Lysosomal alpha-glucosidase (APZ42_019572) in Daphnia magna

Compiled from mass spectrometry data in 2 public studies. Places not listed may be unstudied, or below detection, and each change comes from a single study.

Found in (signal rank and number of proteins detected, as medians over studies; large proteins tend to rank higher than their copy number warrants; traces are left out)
gut [rank 1000 of 5000 (1 study)]
whole body [rank 1600 of 4400 (1 study)]
whole organism [rank 1600 of 2300 (1 study)]